Trichodesmium erythraeum IMS101 proteome under iron–phosphorus co-limitation versus iron limitation alone, high-CO2-selected lines

The nitrogen-fixing marine cyanobacterium Trichodesmium erythraeum IMS101 had been selected for about seven years at 750 ppm CO2, a level projected for the end of the century. It was then grown semi-continuously for about a year with both iron and phosphate scarce (10 nM Fe, 0.25 µM phosphate). The iron-limited cultures were made by restoring phosphate to subcultures of these co-limited lines and growing them for about two more months. This comparison therefore isolates the effect of additional phosphorus scarcity on cells that are already short of iron.

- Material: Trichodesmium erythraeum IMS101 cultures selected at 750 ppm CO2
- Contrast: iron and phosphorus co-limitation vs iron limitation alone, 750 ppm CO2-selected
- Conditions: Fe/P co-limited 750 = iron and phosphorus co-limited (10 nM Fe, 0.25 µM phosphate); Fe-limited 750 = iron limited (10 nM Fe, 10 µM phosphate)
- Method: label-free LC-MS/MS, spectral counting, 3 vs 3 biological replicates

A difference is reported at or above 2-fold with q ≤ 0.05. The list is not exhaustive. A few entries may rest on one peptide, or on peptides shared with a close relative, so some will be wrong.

Of 1906 proteins compared, 5 were higher and 1 lower in “Fe/P co-limited 750” than in “Fe-limited 750”.

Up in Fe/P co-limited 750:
Gene or accession	Description	Fold	Consistent replicates
gi|113477299	hypothetical protein	8-fold	3/3
gi|113476538	amino acid adenylation domain-containing protein	4.9-fold	3/3
gi|113477034	phosphate ABC transporter substrate-binding protein	4-fold	3/3

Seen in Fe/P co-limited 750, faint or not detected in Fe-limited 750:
Gene or accession	Protein name	Replicates detected
gi|113478231	hypothetical protein	3/3
gi|113474972	photosystem I reaction center protein subunit XI	3/3

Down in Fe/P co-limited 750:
Id	Name	Fold	Consistent replicates
gi|113477278	beta-ketoacyl synthase	3.7-fold	3/3

In the co-limited cultures the phosphate ABC transporter substrate-binding protein is about four times higher than in iron-limited cells. That is the expected sign of phosphorus limitation in cyanobacteria.